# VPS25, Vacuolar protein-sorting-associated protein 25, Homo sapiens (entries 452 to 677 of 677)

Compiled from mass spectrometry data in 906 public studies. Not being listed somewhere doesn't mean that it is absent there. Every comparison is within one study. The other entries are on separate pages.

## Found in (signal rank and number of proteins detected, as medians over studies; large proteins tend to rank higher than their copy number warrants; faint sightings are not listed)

• brain microvascular endothelial cells: rank 2700 of 4900 (5 studies, 1900 to 4100)
• NCI-H1650 cells: rank 2200 of 3300 (1 study)
• SK-N-SH cells: rank 2200 of 3300 (1 study)
• bronchial epithelial cells (Homo sapiens with Severe acute respiratory syndrome-related coronavirus): rank 2800 of 5400 (1 study)
• TEX cells: rank 3200 of 6800 (1 study)
• RKO cells: rank 3100 of 6500 (6 studies, 1900 to 3600)
• LOUCY cells: rank 2300 of 3600 (1 study)
• bone marrow stromal stem cells: rank 2400 of 3700 (1 study)
• dermal lymphatic endothelial cells: rank 2600 of 4600 (1 study)
• naive pluripotent stem cells: rank 2500 of 4300 (1 study)
• bronchial epithelial cells (Homo sapiens with Severe acute respiratory syndrome coronavirus 2): rank 2800 of 5400 (1 study)
• SK-N-BE(2) cells: rank 3200 of 6800 (2 studies)
• dentate gyrus: rank 2700 of 4900 (1 study)
• bone marrow plasma cells: rank 2500 of 3900 (1 study)
• thoracic aorta: rank 3200 of 6800 (1 study)
• A549 cells (Homo sapiens with Simian adenovirus Y25 with Severe acute respiratory syndrome coronavirus 2): rank 3100 of 6400 (1 study)
• acute myeloid leukemia cells: rank 2600 of 4300 (1 study)
• cardiac fibroblasts: rank 2500 of 3900 (1 study)
• U251 cells: rank 3200 of 6600 (2 studies, 2700 to 3700)
• HK-2 cells (Homo sapiens with Severe acute respiratory syndrome coronavirus 2): rank 2600 of 4300 (1 study)
• pluripotent stem cell-derived neurons: rank 2500 of 4100 (1 study)
• bronchial epithelial cells: rank 2700 of 4600 (2 studies, 2500 to 2900)
• iPSC-derived neuronal cells: rank 3400 of 7600 (1 study)
• CD34+ bone marrow cells: rank 2500 of 4100 (1 study)
• bladder cancer cell lines: rank 2800 of 4900 (1 study)
• 143B cells: rank 2700 of 4500 (1 study)
• NCI-H1568 cells: rank 3400 of 7200 (1 study)
• pheochromocytoma cells: rank 2400 of 3600 (1 study)
• kidney organoids: rank 2500 of 3800 (2 studies, 2100 to 2900)
• liver sinusoidal endothelial cells: rank 3300 of 6800 (1 study)
• LNCaP AI cells: rank 3300 of 6700 (1 study)
• cardiac microtissue: rank 2300 of 3300 (1 study)
• Flp-In T-REx 293 cells: rank 3700 of 8300 (1 study)
• prefrontal cortex: rank 3700 of 8500 (1 study)
• OCI-AML3 cells: rank 2700 of 4300 (3 studies, 2400 to 2800)
• CaOV3 cells: rank 2900 of 5000 (1 study)
• premotor cortex: rank 2500 of 3700 (1 study)
• LPS141 cells: rank 3300 of 6600 (1 study)
• GAMG cells: rank 3400 of 7000 (2 studies, 3100 to 3700)
• pancreatic stroma: rank 3000 of 5300 (1 study)
• PEO1 cells: rank 3200 of 6300 (1 study)
• A673 cells: rank 3100 of 5900 (2 studies, 2800 to 3500)
• gingival fibroblasts (Homo sapiens with Human alphaherpesvirus 1): rank 2900 of 5200 (1 study)
• Capan-2 cells: rank 2900 of 4900 (1 study)
• urinary bladder: rank 2800 of 4600 (1 study)
• mature monocyte-derived dendritic cells (Homo sapiens with human herpesvirus 1): rank 2500 of 3800 (1 study)
• keratinocytes: rank 2700 of 4200 (3 studies, 2300 to 2700)
• MIA PaCa-2 cells: rank 3200 of 6100 (8 studies, middle half 3000 to 3500)
• valve interstitial cells: rank 3600 of 7600 (1 study)
• U-87 MG cells: rank 3700 of 7900 (2 studies, 3300 to 4100)
• cerebellum: rank 2600 of 3900 (1 study)
• skeletal muscle myotubes: rank 2500 of 3600 (1 study)
• RCC4 cells: rank 3300 of 6300 (1 study)
• monocyte-derived mature dendritic cells (Homo sapiens with Human alphaherpesvirus 2): rank 2600 of 3800 (1 study)
• head and neck squamous cell carcinoma tumor: rank 4000 of 9200 (1 study)
• white matter: rank 3100 of 5200 (2 studies, 2000 to 4100)
• bile duct: rank 2900 of 4600 (1 study)
• 1321N1 cells: rank 4400 of 11000 (1 study)
• K029A cells: rank 3400 of 6600 (1 study)
• BT40 cells: rank 2900 of 4600 (1 study)
• pericytes: rank 3400 of 6500 (1 study)
• MRC-5 cells (Homo sapiens with Simian adenovirus Y25 with Severe acute respiratory syndrome coronavirus 2): rank 3300 of 5900 (1 study)
• 1BR3-hTERT cells: rank 3700 of 7400 (1 study)
• Huh7 cells (Homo sapiens with MERS coronavirus): rank 3600 of 6900 (1 study)
• proximal tubular epithelial cells: rank 3400 of 6400 (1 study)
• liver spheroids: rank 3300 of 5900 (1 study)
• monocyte-derived mature dendritic cells: rank 2700 of 3900 (1 study)
• kidney tubules: rank 3100 of 5000 (1 study)
• iPSC-derived midbrain progenitor cells: rank 3600 of 6700 (1 study)
• embryonic stem cells: rank 4000 of 8100 (4 studies, 1600 to 5300)
• OVCAR-3 cells: rank 4100 of 8700 (2 studies, 4000 to 4300)
• ovarian carcinoma: rank 2900 of 4400 (1 study)
• lung microvascular endothelial cells: rank 3000 of 4600 (1 study)
• memory T cells: rank 3300 of 5500 (1 study)
• SCaBER cells: rank 3300 of 5400 (1 study)
• mesangial cells: rank 3700 of 6800 (1 study)
• HFFF-TERT fibroblasts (Homo sapiens with Human betaherpesvirus 5): rank 3800 of 7000 (2 studies, 3400 to 4100)
• AC16 cells (Homo sapiens with Severe acute respiratory syndrome coronavirus 2): rank 3000 of 4400 (1 study)
• A549 cells (Homo sapiens with Human adenovirus C serotype 5): rank 3400 of 5600 (1 study)
• glioma stem cells: rank 4200 of 8500 (2 studies, 2900 to 5600)
• fibroblasts (Homo sapiens with Human betaherpesvirus 5): rank 3800 of 6900 (1 study)
• OCI-Ly1 cells: rank 4100 of 7900 (1 study)
• iPSC-derived astrocytes (Homo sapiens with JC polyomavirus): rank 4000 of 7600 (1 study)
• cultured breast cell line: rank 3900 of 6900 (1 study)
• iPSC-derived retinal pigment epithelium: rank 4100 of 7600 (1 study)
• aortic smooth muscle cells: rank 3400 of 5300 (1 study)
• LS180 cells: rank 5000 of 11000 (1 study)
• hepatic stellate cells: rank 3800 of 6400 (1 study)
• naive T cells: rank 3500 of 5400 (1 study)
• CD4+CCR6- T cells: rank 3400 of 5000 (1 study)
• HMC3 cells: rank 4300 of 8100 (2 studies, 3200 to 5400)
• NCI-H292 cells: rank 3700 of 6000 (1 study)
• LGG275 astrocytoma cells: rank 3500 of 5300 (1 study)
• hippocampus: rank 3500 of 5300 (1 study)
• fibroblasts (Homo sapiens with Murine respirovirus): rank 4200 of 7300 (1 study)
• embryoid bodies: rank 4200 of 7200 (1 study)
• HPAF-II cells: rank 3400 of 4900 (1 study)
• low-grade serous ovarian carcinoma cell lines: rank 3600 of 5500 (1 study)
• induced hepatocytes: rank 3800 of 5900 (1 study)
• Ishikawa cells: rank 4100 of 6800 (1 study)
• Hs 578T cells: rank 3700 of 5600 (2 studies, 3500 to 3900)
• Panc-1 cells: rank 4200 of 7200 (4 studies, 3000 to 4900)
• cancer cell lines: rank 4200 of 6900 (2 studies, 3800 to 4500)
• THP-1 macrophages (Homo sapiens with Vaccinia virus): rank 4200 of 7200 (1 study)
• OV231 cells: rank 4300 of 7200 (1 study)
• synovial membrane: rank 4300 of 7000 (1 study)
• SW1990 cells: rank 4300 of 7000 (1 study)
• HaCaT cells (Homo sapiens with Human alphaherpesvirus 1): rank 3900 of 5800 (1 study)
• HPAC cells: rank 4000 of 6100 (1 study)
• NALM-6 cells: rank 4700 of 8100 (1 study)
• TT cells: rank 4700 of 8100 (1 study)
• HFFF2 cells: rank 4400 of 6700 (1 study)
• JJN-3 cells: rank 4900 of 8400 (1 study)
• SNU-423 cells: rank 4400 of 6600 (1 study)
• N/TERT-1 keratinocytes: rank 4600 of 6900 (1 study)
• COR-L24 cells: rank 5100 of 8500 (1 study)
• HFFF2 cells (Homo sapiens with Human betaherpesvirus 5): rank 4700 of 6800 (1 study)
• LM2 cells: rank 4900 of 7400 (1 study)
• HFFF-TERT fibroblasts (Homo sapiens with human cytomegalovirus): rank 5000 of 7300 (1 study)
• MCF7 and T47D cells: rank 5000 of 7400 (1 study)
• KBM-7 cells: rank 5200 of 7500 (1 study)

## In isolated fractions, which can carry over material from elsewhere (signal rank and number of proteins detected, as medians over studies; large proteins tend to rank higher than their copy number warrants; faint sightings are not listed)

• P493-6 cells, membranes: rank 430 of 2700 (1 study)
• amniotic fluid, extracellular vesicles: rank 570 of 4100 (2 studies, 300 to 850)
• HL-60 cells, nucleus: rank 470 of 1900 (1 study)
• LNCaP cells, extracellular vesicles: rank 800 of 3800 (1 study)
• Jurkat cells, extracellular vesicles: rank 800 of 3600 (1 study)
• LAPC-4 cells, extracellular vesicles: rank 1000 of 5600 (1 study)
• SHEP21N cells, membranes: rank 810 of 3200 (1 study)
• HEK293T cells, microsomes: rank 1800 of 6400 (1 study)
• engineered vascular tissue, soluble extract: rank 2100 of 8100 (1 study)
• IMR-90 cells, soluble fraction: rank 2000 of 7100 (1 study)

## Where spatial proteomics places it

• cytosol: HEK293 cells, SGBS adipocytes, SGBS preadipocytes, THP-1 cells, iNeurons, iPSC-CMs
• nucleus: Flp-In 293 cells

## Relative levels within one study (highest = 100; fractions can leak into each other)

• RKO cells 100, HT-29 cells 74, induced pluripotent stem cells 54
• SKM-1 cells 100, ML-2 cells 73, MM1 cells 70, Kasumi-1 cells 67, down to UT-7 cells 27
• PLC/PRF/5 cells 100, SNU-182 cells 62, Huh7 cells 57, HLF cells 56, down to Hep3B cells 17
• NCI-H2030 cells 100, K562 cells 86, Jurkat cells 84, MCF7 cells 76, down to NCI-H1975 cells 38
• AsPC-1 cells 100, MIA PaCa-2 cells 51, HPAC cells 42, SW1990 cells 37, down to Panc 10.05 cells 26
• PLC/PRF/5 cells 100, SNU-182 cells 62, Huh7 cells 57, HLF cells 56, down to Hep3B cells 18
• NCI-H23 cells culture medium 100, NCI-H1437 cells culture medium 70, NCI-H1975 cells culture medium 44
• JHOC-5 cells 100, A2780 cells 92, KURAMOCHI cells 78, SK-OV-3 cells 75, down to CaOV3 cells 27
• fractions of neural stem cells: cytosol 100, whole 99, nucleus 46
• fractions of HEK293T cells: whole 100, microsomes 83, REEP5-positive ER membrane vesicles 31
• fractions of MDA-MB-231 cells: small extracellular vesicles 100, large extracellular vesicles 59, blebbisomes 49, motile vesicles 36

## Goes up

• PeS-9 (4 µM, 48 h) vs DMSO vehicle — human 22Rv1 prostate cancer cells — quantified only in PeS-9 48 h (n=3)
• 22Rv1 prostate cancer cells vs benign RWPE-1 cells, both in MEM — human 22Rv1 prostate cancer cells vs human RWPE-1 benign prostate epithelial cells — 1.9x (n=3)
• term vs second trimester gestation — extracellular vesicles isolated from human amniotic fluid — 1.7x (n=6)
• osteogenic induction for 14 days vs growth medium (day 0), control shRNA cells — human ASC/TERT1 adipose-derived mesenchymal stem cells carrying a control shRNA vector — 1.7x (n=3)
• conversion into adipocyte-like cells vs non-converted fibroblasts — normal human dermal fibroblasts cultured in vitro — 1.8x (n=6)
• embryoid body differentiation vs undifferentiated stem cells — embryoid bodies differentiated from human HS980 embryonic stem cells vs human HS980 embryonic stem cells — 1.4x (n=3)
• heat shock vs control — crude chromatin fraction of human HEK293 cells — 4.3x (n=3)
• heat shock followed by recovery vs control — crude chromatin fraction of human HEK293 cells — 3.5x (n=3)
• MLN4924 (2 µM, 24 h) vs DMSO — human HEK293T cells — 1.7x (n=3)
• MG132 vs DMSO in complete medium — human HEK293T cells — 2x (n=4)
• MG132 vs DMSO in cysteine-free medium — human HEK293T cells — 2.4x (n=4)
• HNF4A DNA-binding domain deletion vs wild type, at day 16 — immature hepatocytes (day 16 of differentiation) derived from human embryonic stem cells — 1.8x (n=4)
• Inflachromene (5 days) vs untreated — proliferative early-passage human IMR90 lung fibroblasts — 2x (n=3)
• Ngn2-induced neurons (18 days) vs hiPSCs — human hiPSC-derived Ngn2-induced neurons vs human hiPSCs — 4.8x (n=2)
• day 2 vs day 0 of neuronal differentiation — H9 human embryonic stem cells differentiating into induced neurons by NGN2 induction — 1.4x (n=2)
• day 4 vs day 0 of neuronal differentiation — H9 human embryonic stem cells differentiating into induced neurons by NGN2 induction — 1.8x (n=2)
• day 6 vs day 0 of neuronal differentiation — H9 human embryonic stem cells differentiating into induced neurons by NGN2 induction — 1.9x (n=2)
• day 8 vs day 0 of neuronal differentiation — H9 human embryonic stem cells differentiating into induced neurons by NGN2 induction — 1.6x (n=2); this study has 2 more such comparisons
• 9 days of differentiation vs undifferentiated iPSCs — human iPSC-derived NGN2-induced glial-free excitatory neurons (igNeurons) differentiated from iPSCs — 2.5x (n=3)
• day 40 neurons vs undifferentiated iPSCs — human iPSC-derived NGN2-induced glial-free excitatory neurons (igNeurons) differentiated from iPSCs — 2.3x (n=3)
• day 7 of neuronal induction vs undifferentiated iPSCs — human iPSC-derived cells carrying doxycycline-inducible NGN2, cultured feeder-free — 1.9x (n=3)
• day 14 of neuronal induction vs undifferentiated iPSCs — human iPSC-derived cells carrying doxycycline-inducible NGN2, cultured feeder-free — 1.7x (n=3)
• day 60 vs day 5 of maturation, cTnC D65A mutant — human iPSC-derived cardiomyocytes — 2.6x (n=3)
• day 10 of neuronal differentiation vs undifferentiated iPSCs — human KOLF2.1J iPSCs differentiated into neurons in culture — 1.6x (n=5)
• day 14 of neuronal differentiation vs undifferentiated iPSCs — human KOLF2.1J iPSCs differentiated into neurons in culture — 2x (n=5)
• day 21 of neuronal differentiation vs undifferentiated iPSCs — human KOLF2.1J iPSCs differentiated into neurons in culture — 2.1x (n=5)
• day 3 vs day 0 of doxycycline-induced NGN3 differentiation — human NGN3-inducible iPSC-derived neurons (NGN3m line) differentiated in culture — 2.1x (n=3)
• ATP6V1E1 knockdown vs non-targeting control — lysosomes isolated by Lyso-IP from human K562 CRISPRi cells (total lysosomal extract) — 1.5x (n=3)
• differentiation day 4 (96 h) vs proliferating myoblasts (day -1) — immortalized human KM155C25 skeletal muscle satellite cells — 1.4x (n=3)
• 10 nM R1881 vs ethanol vehicle — human LNCaP cells grown in charcoal-stripped serum medium — 1.9x (n=3)
• radioresistant vs parental (radiosensitive) — human MDA-MB-231 triple-negative breast cancer cells — 1.7x (n=3)
• formalin-fixed paraffin-embedded vs fresh frozen preservation — WHO grade I meningioma tumour tissue from patients — 1.8x (n=8)
• VZV infection (22 h) vs uninfected — human SK-N-BE2 neuroblastoma cells — 1.6x (n=4)
• periprosthetic joint infection vs non-infectious arthroplasty failure — sonicate fluid from arthroplasty components removed at revision surgery from people — 3.3x (n=24)
• 8 days vs 0 min of differentiation — human pluripotent stem cells differentiating into cerebral organoids — 1.3x (n=4)
• 2% DMSO vs N2B27 medium without DMSO — human naive pluripotent stem cells differentiated in 2D culture toward trophectoderm — 1.6x
• CKD stage 3 vs healthy controls — urine of adult people — 7.3x (n=6)
• CKD stage 5 vs healthy controls — urine of adult people — 14x (n=6)
• CKD stage 5 vs CKD stage 1 — urine of adult people — 4.4x (n=9)
• etoposide-resistant WERI-ETOR vs parental WERI-RB1 — human WERI-RB1 retinoblastoma cells — 1.8x (n=5)

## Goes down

• vemurafenib (24 h) vs untreated — human A375 melanoma cells — 1.6x (n=3)
• toxic epidermal necrolysis vs healthy skin — pan-cytokeratin-positive keratinocytes laser-microdissected from FFPE skin biopsies of people — 1.5x (n=5)
• Barrett's esophagus vs normal esophagus — esophageal biopsies from humans — 8.8x (n=5)
• STIL vs FOXJ1-negative epithelium — laser-microdissected epithelial cells from human fallopian tube lesions and high-grade serous carcinoma — 1.8x (n=8)
• p53 signature vs FOXJ1-negative epithelium — laser-microdissected epithelial cells from human fallopian tube lesions and high-grade serous carcinoma — 1.6x (n=5)
• AAV5 triple transfection (72 h) vs mock transfection — human FreeStyle 293-F (HEK293) suspension cells — 1.6x (n=3)
• narciclasine (24 h) vs DMSO — human HMC3 microglial cells — 1.9x (n=3)
• Torin2 (24 h) vs DMSO — human HMC3 microglial cells — 1.8x (n=3)
• JC polyomavirus infection (day 21) vs mock infection — small extracellular vesicles from the supernatant of human iPSC-derived astrocytes — 1.8x (n=4)
• day 5 vs day 3 of doxycycline-induced NGN3 differentiation — human NGN3-inducible iPSC-derived neurons (NGN3m line) differentiated in culture — 1.6x (n=3)
• day 7 of differentiation vs day 0 iPSCs — human Ff-I01 iPSCs differentiated into hepatocyte-like cells in 2D culture — 1.7x (n=3)
• day 11 of differentiation vs day 0 iPSCs — human Ff-I01 iPSCs differentiated into hepatocyte-like cells in 2D culture — 1.4x (n=3)
• day 17 of differentiation vs day 0 iPSCs — human Ff-I01 iPSCs differentiated into hepatocyte-like cells in 2D culture — 2.6x (n=2)
• LNCaP prostate cancer cells vs benign RWPE-1 cells, both in MEM — human LNCaP prostate cancer cells vs human RWPE-1 benign prostate epithelial cells — 1.9x (n=3)
• compound T (48 h) vs DMSO — human LNCaP cells — 1.5x (n=3)
• long-term estrogen-deprived (LTED) vs parental, both serum-starved and unstimulated — human MCF7 breast cancer cells — 1.6x (n=3)
• tamoxifen-resistant (TAMR) vs parental, both serum-starved and unstimulated — human MCF7 breast cancer cells — 2.4x (n=3)
• tamoxifen-resistant (TAMR) cells with 4-hydroxytamoxifen vs parental cells in normal medium — human MCF7 breast cancer cells — 1.6x (n=3)
• 500 nM decitabine vs untreated — human SKOV3-IP1 ovarian cancer cells — 2.3x (n=3)

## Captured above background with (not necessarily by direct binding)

• PLPBP co-immunoprecipitation vs control IgG — co-immunoprecipitations from human HEK293 cells — quantified only in PLPBP IP (n=4)
• APEX2-ULK1 vs APEX2 alone, both with FIP200 siRNA — APEX2 proximity-labelling streptavidin pull-downs from human HEK293 Flp-In T-REx cells — 2.9x (n=3)
• AMP-Rlig1 pull-down vs bead control, unstressed cells — pull-downs with recombinant AMP-Rlig1 from lysates of human HEK293 Rlig1-knockout cells vs pull-downs with beads alone from lysates of human HEK293 Rlig1-knockout cells — quantified only in AMP-Rlig1 (n=3)
• ubiquitin pull-down vs empty beads — Strep-Tactin pull-downs from human HEK293T cell lysate — quantified only in ubiquitin (n=3)
• PSMC2-BirA* pull-down vs BirA* alone — streptavidin pull-downs from human HEK293T (Flp-In T-REx 293) cells with tetracycline-induced expression of the biotin ligase BirA*, grown with biotin — 4.1x (n=4)
• Af1521 beads vs empty beads, with wild-type PARP14 expressed — Af1521 macrodomain pull-downs from human HEK293T cells expressing YFP-PARP14 vs empty control-bead pull-downs from human HEK293T cells expressing YFP-PARP14 — quantified only in WT Af1521 (n=5, technical repeats)

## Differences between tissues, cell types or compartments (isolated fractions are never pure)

• primary adipocytes vs stromal vascular fraction — Homo sapiens — 1.6x higher (n=7)
• P2 subpopulation vs unfractionated bulk sEVs — Homo sapiens cardiac progenitor cells extracellular vesicles — 5.7x higher (n=4)
• P1 vs P2 subpopulation — small extracellular vesicles from human cardiac progenitor cell cultures, SEC-separated — 6.7x lower (n=4)
• P3 vs P2 subpopulation — small extracellular vesicles from human cardiac progenitor cell cultures, SEC-separated — 2.6x lower (n=4)
• nucleus vs cytosol, resting cells — Homo sapiens CD4+ T cells — 5.4x lower (n=3)
• membrane/organelle fraction vs cytosol, resting cells — Homo sapiens CD4+ T cells — 2.7x lower (n=3)
• fibroblasts vs iPSCs — Homo sapiens — 1.4x higher (n=3)
• nuclear fraction vs cytoplasmic fraction — Homo sapiens HEK293F cells — 2.3x lower (n=4)
• hiPS cells vs HEK293 cells, both carrying inducible KRAB-dCas9 — Homo sapiens — 2x lower (n=3)
• KURAMOCHI vs OVSAHO cells — Homo sapiens — 2x higher (n=6)
• KURAMOCHI vs CAOV3 cells — Homo sapiens — 2.7x higher (n=6)
• MoVes vs small EVs — extracellular vesicles from human MDA-MB-231 breast cancer cells — 2.7x lower (n=3)
• nucleus vs whole cell input — human neural stem cells — 2.1x lower (n=4)
• nucleus vs cytosol — human neural stem cells — 2.2x lower (n=4)
• PC3 vs 22RV1 cells, both vehicle controls in full medium — Homo sapiens — 3x lower (n=2)
• RKO cells vs iPSCs — Homo sapiens — 1.8x higher (n=3)
• small extracellular vesicles vs cell lysate — human SW620 colorectal cancer cells — 2.9x higher (n=3)